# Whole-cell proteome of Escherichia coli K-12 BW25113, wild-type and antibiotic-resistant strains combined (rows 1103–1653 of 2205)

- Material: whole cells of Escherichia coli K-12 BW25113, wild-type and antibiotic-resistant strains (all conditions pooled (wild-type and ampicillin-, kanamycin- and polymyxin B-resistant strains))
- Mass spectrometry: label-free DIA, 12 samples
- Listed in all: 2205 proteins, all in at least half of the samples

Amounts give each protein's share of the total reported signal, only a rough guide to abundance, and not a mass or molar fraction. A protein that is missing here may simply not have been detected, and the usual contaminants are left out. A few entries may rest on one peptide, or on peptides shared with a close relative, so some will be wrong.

Rank	Gene	Share (ppm)	Seen in
1103	srlE	92	12/12
1104	fumC	92	12/12
1105	loiP	92	12/12
1106	fliF	91	12/12
1107	ahr	91	12/12
1108	yceH	91	12/12
1109	tgt	91	12/12
1110	lolA	91	12/12
1111	yceF	91	12/12
1112	menC	91	12/12
1113	maa	90	12/12
1114	sufC	90	12/12
1115	kdsC	90	12/12
1116	ycgL	90	12/12
1117	blc	90	12/12
1118	uvrC	89	12/12
1119	mug	89	12/12
1120	nadC	89	12/12
1121	nfi	89	12/12
1122	rnpA	89	12/12
1123	hha	88	12/12
1124	coaD	88	12/12
1125	msrB	88	12/12
1126	yqaB	88	12/12
1127	pyrD	88	12/12
1128	yobH	88	12/12
1129	ptsH	88	12/12
1130	lnt	88	12/12
1131	yecA	88	12/12
1132	gstA	88	12/12
1133	murB	87	12/12
1134	cheA	87	12/12
1135	coaBC	87	12/12
1136	eutB	87	12/12
1137	solA	87	12/12
1138	rph	87	12/12
1139	ratA	87	12/12
1140	yfgD	87	12/12
1141	nlpE	86	12/12
1142	tmk	86	12/12
1143	cysG	85	12/12
1144	lolC	85	12/12
1145	murG	85	12/12
1146	ynaI	85	12/12
1147	carA	85	12/12
1148	amn	84	12/12
1149	dnaX	84	12/12
1150	yceB	84	12/12
1151	mlaF	84	12/12
1152	yrdA	84	12/12
1153	gltL	84	12/12
1154	yqjI	84	12/12
1155	glsA1	84	12/12
1156	avtA	83	12/12
1157	cheZ	83	12/12
1158	lgt	83	12/12
1159	mfd	83	12/12
1160	queE	83	12/12
1161	yeiS	82	12/12
1162	ynjB	82	12/12
1163	yffS	82	12/12
1164	rlmM	82	12/12
1165	diaA	82	12/12
1166	astC	82	12/12
1167	trpA	82	12/12
1168	uidR	82	12/12
1169	cysQ	81	12/12
1170	envZ	81	12/12
1171	yjjA	81	12/12
1172	rbsA	81	12/12
1173	yfcH	81	12/12
1174	folC	81	12/12
1175	sohB	81	12/12
1176	tusE	80	12/12
1177	alaC	80	12/12
1178	patD	80	12/12
1179	yecM	80	12/12
1180	yfcD	80	12/12
1181	rstA	80	12/12
1182	rlmB	79	12/12
1183	ftsN	79	12/12
1184	pdhR	79	12/12
1185	uvrA	79	12/12
1186	yacL	78	10/12
1187	slmA	78	12/12
1188	fabY	78	12/12
1189	truD	78	12/12
1190	prmA	78	12/12
1191	speG	78	12/12
1192	leuA	78	12/12
1193	ansA	78	12/12
1194	araF	77	12/12
1195	plsY	77	12/12
1196	yedE	77	12/12
1197	gltB	77	12/12
1198	hsdM	77	12/12
1199	ubiJ	77	12/12
1200	mraY	77	12/12
1201	yqgF	77	12/12
1202	mlaB	77	12/12
1203	rimJ	76	12/12
1204	yjbD	76	12/12
1205	arcB	76	12/12
1206	murI	76	12/12
1207	modA	76	12/12
1208	glgA	76	12/12
1209	exoX	76	12/12
1210	tyrA	76	12/12
1211	gltJ	76	11/12
1212	tcyN	76	12/12
1213	yjdC	75	12/12
1214	iscA	75	12/12
1215	ilvB	75	12/12
1216	fdx	75	12/12
1217	xseB	75	12/12
1218	motA	75	10/12
1219	rseB	74	12/12
1220	cyaY	74	12/12
1221	xylB	74	10/12
1222	dsbG	74	12/12
1223	pgpC	74	12/12
1224	rimP	74	12/12
1225	cytR	74	12/12
1226	dgoR	74	12/12
1227	moaC	74	12/12
1228	rzpD	74	6/12
1229	waaA	74	12/12
1230	yggN	73	12/12
1231	rapZ	73	12/12
1232	rlmH	73	12/12
1233	nemA	73	12/12
1234	rlmF	73	12/12
1235	lptG	73	12/12
1236	dusA	73	12/12
1237	ivy	72	12/12
1238	waaY	72	12/12
1239	ydiO	72	11/12
1240	yecJ	72	12/12
1241	nadD	72	12/12
1242	lptF	72	12/12
1243	radA	71	12/12
1244	kdsD	71	12/12
1245	waaF	71	12/12
1246	pstB	71	12/12
1247	gudD	71	12/12
1248	thrB	71	12/12
1249	yfbR	71	12/12
1250	evgA	71	12/12
1251	ilvC	71	12/12
1252	treA	70	12/12
1253	wecC	70	12/12
1254	folB	70	12/12
1255	yehS	70	12/12
1256	ydcS	70	12/12
1257	yigL	70	12/12
1258	garD	69	12/12
1259	dcyD	69	12/12
1260	fxsA	69	12/12
1261	pqiB	69	12/12
1262	cstA	69	12/12
1263	malQ	69	12/12
1264	asnB	69	12/12
1265	metE	69	12/12
1266	dkgA	68	12/12
1267	ubiG	68	12/12
1268	uxaB	68	12/12
1269	roxA	68	12/12
1270	yafN	68	12/12
1271	pncA	68	11/12
1272	wecE	67	12/12
1273	lexA	67	12/12
1274	hemG	67	12/12
1275	gsk	67	12/12
1276	gmhB	67	12/12
1277	lpxC	67	12/12
1278	rimL	67	12/12
1279	ftsK	66	12/12
1280	ybeY	66	12/12
1281	cpdA	66	12/12
1282	gdhA	66	12/12
1283	aroF	66	12/12
1284	mppA	66	12/12
1285	murQ	66	12/12
1286	asnA	66	12/12
1287	gcvR	66	12/12
1288	pstS	66	12/12
1289	hdeB	66	12/12
1290	ibpB	65	12/12
1291	purF	65	12/12
1292	ycbX	65	12/12
1293	yjjX	65	12/12
1294	mak	65	12/12
1295	ybaL	65	12/12
1296	ung	65	12/12
1297	rluF	64	12/12
1298	cfa	64	12/12
1299	mglC	64	12/12
1300	dinJ	63	12/12
1301	hsdR	63	12/12
1302	mutM	63	12/12
1303	gntR	62	12/12
1304	ppk	62	12/12
1305	ispU	62	12/12
1306	yjhU	62	12/12
1307	aroH	62	12/12
1308	epd	62	12/12
1309	fliO	61	10/12
1310	bepA	61	12/12
1311	trmL	61	12/12
1312	ycgR	61	11/12
1313	mgtA	61	12/12
1314	yaaA	61	12/12
1315	rseP	61	12/12
1316	aroC	60	12/12
1317	nanK	60	12/12
1318	metL	60	12/12
1319	csqR	60	12/12
1320	rep	60	12/12
1321	metH	60	12/12
1322	yjfP	60	11/12
1323	purM	60	12/12
1324	cdsA	60	12/12
1325	hflD	60	12/12
1326	rffG	59	12/12
1327	cobB	59	12/12
1328	relA	59	12/12
1329	mrcB	59	12/12
1330	yaeR	59	12/12
1331	nagZ	59	12/12
1332	trkA	59	12/12
1333	holC	59	12/12
1334	yheO	59	12/12
1335	gss	59	12/12
1336	ftsX	59	12/12
1337	agaR	59	12/12
1338	truA	58	12/12
1339	cydD	58	12/12
1340	napA	58	12/12
1341	hscB	58	12/12
1342	yiiS	58	12/12
1343	ytfK	58	12/12
1344	hslJ	58	12/12
1345	exbD	58	12/12
1346	matP	58	12/12
1347	spy	58	12/12
1348	sfsA	58	12/12
1349	dppF	58	12/12
1350	yqjH	58	12/12
1351	hisJ	57	12/12
1352	yqjK	57	12/12
1353	ribA	57	12/12
1354	lysC	57	12/12
1355	wbbK	57	12/12
1356	rnhA	57	12/12
1357	yjgM	57	12/12
1358	ilvD	57	12/12
1359	minC	57	12/12
1360	yeiR	56	12/12
1361	epmB	56	12/12
1362	ulaR	56	12/12
1363	ydhV	56	12/12
1364	iraP	56	12/12
1365	galT	56	12/12
1366	ruvB	56	12/12
1367	ydiZ	56	12/12
1368	qorB	56	12/12
1369	dadX	56	12/12
1370	ugpB	56	12/12
1371	yfdI	56	12/12
1372	ptsN	56	12/12
1373	speD	56	12/12
1374	pncB	56	12/12
1375	dsdX	56	12/12
1376	rsgA	56	12/12
1377	yfcC	56	12/12
1378	ybaK	56	12/12
1379	artQ	55	12/12
1380	glgB	55	12/12
1381	yebO	55	12/12
1382	amiA	55	12/12
1383	hrpA	55	12/12
1384	yheS	55	12/12
1385	fadE	55	12/12
1386	yfgJ	55	12/12
1387	ykgE	55	12/12
1388	serB	55	12/12
1389	basS	55	12/12
1390	yegP	54	12/12
1391	hemD	54	12/12
1392	fliH	54	11/12
1393	ppx	54	12/12
1394	ubiU	54	12/12
1395	uxuR	54	12/12
1396	recR	54	12/12
1397	lptC	54	12/12
1398	waaL	54	12/12
1399	yccJ	54	12/12
1400	lplA	54	12/12
1401	argR	53	12/12
1402	ybdG	53	12/12
1403	yoaE	53	12/12
1404	gph	53	12/12
1405	rspR	53	12/12
1406	yidQ	53	12/12
1407	actP	53	12/12
1408	nirD	53	12/12
1409	alaA	53	12/12
1410	djlA	53	12/12
1411	hmp	53	12/12
1412	rpoN	53	12/12
1413	mdtK	52	12/12
1414	panE	52	12/12
1415	ravA	52	12/12
1416	wecB	52	12/12
1417	yjdI	52	12/12
1418	flhA	52	11/12
1419	rseA	52	12/12
1420	wecG	52	12/12
1421	ftsP	52	12/12
1422	ycbZ	52	12/12
1423	yidE	52	12/12
1424	rng	51	12/12
1425	selA	51	12/12
1426	rsmI	51	12/12
1427	rpoS	51	12/12
1428	mukF	51	12/12
1429	cpxA	51	12/12
1430	ftsI	51	12/12
1431	rfbX	51	12/12
1432	dxr	51	12/12
1433	hybE	50	12/12
1434	ymgG	50	12/12
1435	emtA	50	12/12
1436	psiF	50	12/12
1437	bioH	50	10/12
1438	selB	50	12/12
1439	uvrD	50	12/12
1440	greB	49	12/12
1441	aroL	49	12/12
1442	dedD	49	12/12
1443	yhhW	49	12/12
1444	sbcB	49	12/12
1445	spoT	49	12/12
1446	cmoM	49	12/12
1447	mdoH	49	12/12
1448	pqqU	49	12/12
1449	ytfJ	48	12/12
1450	nikC	48	10/12
1451	ybhA	48	12/12
1452	yoaB	48	12/12
1453	glaH	48	12/12
1454	potF	48	12/12
1455	ygdR	48	12/12
1456	hisC	48	12/12
1457	yeiG	48	12/12
1458	nohA	48	12/12
1459	phoB	48	12/12
1460	dnaB	48	12/12
1461	btsR	47	12/12
1462	ydcF	47	12/12
1463	metC	47	12/12
1464	waaC	47	12/12
1465	glnG	47	12/12
1466	yciF	47	12/12
1467	mtr	47	9/12
1468	mgsA	47	12/12
1469	ampC	47	12/12
1470	mdtJ	47	11/12
1471	hisI	47	12/12
1472	nsrR	47	11/12
1473	ytfP	47	12/12
1474	yaeQ	47	12/12
1475	feoA	47	12/12
1476	codA	46	12/12
1477	ppsR	46	12/12
1478	ybhK	46	12/12
1479	ypdA	46	9/12
1480	cbpA	46	12/12
1481	yeiE	46	12/12
1482	queF	46	12/12
1483	murF	46	12/12
1484	glpR	46	12/12
1485	yafJ	46	12/12
1486	ampD	46	12/12
1487	frmB	46	12/12
1488	fliZ	46	11/12
1489	rcsD	46	12/12
1490	dnaC	45	12/12
1491	asmA	45	12/12
1492	ygeA	45	12/12
1493	nanQ	45	10/12
1494	tamA	45	12/12
1495	flgI	45	11/12
1496	rnd	45	12/12
1497	yfeY	45	12/12
1498	queC	45	12/12
1499	pldA	45	12/12
1500	ccmE	44	7/12
1501	birA	44	12/12
1502	lipB	44	12/12
1503	yoaC	44	12/12
1504	dcm	44	12/12
1505	proY	44	12/12
1506	fadH	44	12/12
1507	purN	44	12/12
1508	fdoI	43	12/12
1509	ybfA	43	12/12
1510	mrr	43	12/12
1511	ampE	43	12/12
1512	cmoB	43	12/12
1513	yicN	43	12/12
1514	dtd	43	12/12
1515	cedA	43	12/12
1516	ygeR	43	12/12
1517	mltA	43	12/12
1518	fadB	43	12/12
1519	menD	43	12/12
1520	yqhC	43	12/12
1521	letB	43	12/12
1522	hypD	43	12/12
1523	fadD	43	12/12
1524	nadR	43	12/12
1525	pcm	43	12/12
1526	ytfQ	43	12/12
1527	aas	43	12/12
1528	rarA	42	12/12
1529	glpG	42	12/12
1530	psuG	42	11/12
1531	yecR	42	12/12
1532	ypfJ	42	12/12
1533	sbmA	42	12/12
1534	eutC	42	12/12
1535	ulaD	42	12/12
1536	nanT	42	12/12
1537	hemN	42	12/12
1538	argP	42	12/12
1539	exuT	42	12/12
1540	ynfE	42	12/12
1541	copA	42	12/12
1542	metN	41	12/12
1543	nanR	41	12/12
1544	srkA	41	12/12
1545	galR	41	12/12
1546	yicH	41	12/12
1547	yqjG	41	12/12
1548	rnt	41	12/12
1549	mcrB	41	12/12
1550	fsaB	41	12/12
1551	yegH	41	12/12
1552	ykgG	41	12/12
1553	gltP	41	12/12
1554	mnmE	41	12/12
1555	kup	40	12/12
1556	ybgC	40	12/12
1557	malY	40	12/12
1558	rimK	40	12/12
1559	nagK	40	10/12
1560	hexR	40	12/12
1561	yafV	40	12/12
1562	cysM	40	12/12
1563	ybjI	40	12/12
1564	cysP	40	12/12
1565	yebY	40	12/12
1566	erfK	40	12/12
1567	aroD	40	12/12
1568	metI	40	12/12
1569	fetB	40	12/12
1570	yeaO	39	12/12
1571	torT	39	12/12
1572	yciT	39	12/12
1573	ubiH	39	12/12
1574	mglA	39	12/12
1575	cnu	39	12/12
1576	srlR	39	12/12
1577	smrB	39	12/12
1578	glcG	39	11/12
1579	ade	38	12/12
1580	hslV	38	12/12
1581	ynjA	38	12/12
1582	lasT	38	12/12
1583	ybcJ	38	12/12
1584	cobS	38	12/12
1585	yigB	38	12/12
1586	menA	38	12/12
1587	cueR	38	12/12
1588	yafC	38	12/12
1589	hdfR	38	12/12
1590	aes	38	12/12
1591	perM	38	12/12
1592	ycbB	38	12/12
1593	tas	38	12/12
1594	csdE	38	12/12
1595	ymdB	38	12/12
1596	nikB	37	12/12
1597	hisH	37	12/12
1598	lolE	37	12/12
1599	waaB	37	12/12
1600	ygiS	37	12/12
1601	yjcE	37	12/12
1602	tolA	37	12/12
1603	ydjF	37	12/12
1604	flgL	37	12/12
1605	csdA	37	12/12
1606	trpB	37	12/12
1607	yjjU	37	12/12
1608	nudC	37	12/12
1609	moaE	37	12/12
1610	dapE	37	12/12
1611	dcuB	37	12/12
1612	tap	37	12/12
1613	gsiB	36	12/12
1614	nudE	36	12/12
1615	miaA	36	12/12
1616	yagF	36	12/12
1617	hsdS	36	12/12
1618	cpoB	36	12/12
1619	thiB	36	12/12
1620	flhD	36	12/12
1621	flgF	36	9/12
1622	dppD	36	12/12
1623	mltB	36	12/12
1624	glsA2	36	12/12
1625	dicA	36	12/12
1626	yceM	35	12/12
1627	prkB	35	12/12
1628	qmcA	35	12/12
1629	gppA	35	12/12
1630	wecF	35	12/12
1631	dnaA	35	12/12
1632	mrcA	35	12/12
1633	yfaY	35	12/12
1634	fliP	35	11/12
1635	hspQ	35	10/12
1636	sad	35	12/12
1637	trg	35	12/12
1638	ftsB	35	12/12
1639	degS	35	12/12
1640	rsxC	35	12/12
1641	putP	35	12/12
1642	ugpQ	35	12/12
1643	alr	34	12/12
1644	cohE	34	12/12
1645	yrfF	34	12/12
1646	csiE	34	12/12
1647	ykgF	34	12/12
1648	lapB	34	12/12
1649	eutM	34	12/12
1650	fetA	34	12/12
1651	lsrF	34	12/12
1652	mdoD	34	12/12
1653	sapF	34	12/12